**NADH-cytochrome b5 reductase-like protein (CBR2) in Arabidopsis thaliana**

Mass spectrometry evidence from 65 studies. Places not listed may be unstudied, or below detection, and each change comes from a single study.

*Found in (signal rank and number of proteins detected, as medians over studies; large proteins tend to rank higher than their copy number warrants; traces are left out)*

• cell suspension culture — no. 240 of 4800 (1 study)
• cultured cells — no. 520 of 3500 (3 studies, 310 to 1000)
• leaf trichomes — no. 360 of 940 (1 study)
• whole plant — no. 830 of 4600 (5 studies, 700 to 1900)
• leaf epidermis (Arabidopsis thaliana with Fusarium graminearum) — no. 760 of 3600 (1 study)
• root — no. 910 of 4800 (7 studies, 540 to 3500)
• seed — no. 570 of 1400 (3 studies, 440 to 1300)
• mature pollen — no. 930 of 3700 (1 study)
• leaf epidermis — no. 930 of 3700 (1 study)
• seedling — no. 1000 of 3900 (20 studies, middle half 670 to 1200)
• leaf — no. 900 of 2600 (13 studies, middle half 840 to 930)
• rosette — no. 1200 of 3800 (3 studies, 1100 to 1500)
• seedling (Arabidopsis thaliana with Actinacidiphila cocklensis) — no. 1100 of 2400 (1 study)
• seedling (Arabidopsis thaliana with Actinacidiphila bryophytorum) — no. 1100 of 2400 (1 study)
• dry seed — no. 1400 of 2800 (1 study)
• shoot — no. 1900 of 4400 (5 studies, 1200 to 3600)

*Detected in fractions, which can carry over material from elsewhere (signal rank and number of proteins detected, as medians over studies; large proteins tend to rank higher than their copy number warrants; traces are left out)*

• cell suspension culture, soluble fraction — no. 450 of 6000 (1 study)
• pollen, mitochondria — no. 260 of 880 (1 study)
• leaf, thylakoid membranes — no. 300 of 1100 (1 study)
• leaf apoplast, apoplastic fluid (Arabidopsis thaliana with Albugo laibachii) — no. 480 of 2000 (1 study)
• leaf apoplast, apoplastic fluid — no. 470 of 1800 (1 study)
• leaf apoplast, apoplastic fluid (Arabidopsis thaliana with Albugo candida) — no. 500 of 2000 (1 study)
• leaf, membranes — no. 580 of 2600 (1 study)
• hypocotyl, cytosol — no. 830 of 2900 (1 study)
• seed, monosomes — no. 1400 of 6300 (1 study)
• seed, polysomes — no. 1500 of 5300 (1 study)

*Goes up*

• seeds of Arabidopsis thaliana accession Cvi-0 | imbibed (48 h) vs after-ripened seeds, monosomal fraction | 2.4-fold (n=3)
• Arabidopsis thaliana Col-0 plants | carbon starvation vs control with carbon | 1.5-fold (n=4)
• Arabidopsis thaliana Col-0 plants | nitrogen starvation vs control with nitrogen | 1.7-fold (n=4)
• Arabidopsis thaliana plants | carbon starvation vs control with carbon, in atg5 knockout | 1.7-fold (n=4)
• Arabidopsis thaliana plants | nitrogen starvation vs control with nitrogen, in atg5 knockout | 1.5-fold (n=4); this study has 2 more such comparisons

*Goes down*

• Arabidopsis thaliana suspension cell cultures | phosphate vs phosphate-starved | 1.8-fold (n=4)

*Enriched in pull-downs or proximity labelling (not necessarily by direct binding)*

• streptavidin pull-downs of mitochondria from Arabidopsis thaliana root cell cultures | MTF BirA mitochondrial pull-down vs wild-type control pull-down | 3.2-fold (n=3)
• mRACE affinity purifications from Arabidopsis thaliana root cultures | mRACE pull-down of MTF-labelled mitochondria vs wild-type negative control, root cultures | 3.5-fold (n=3)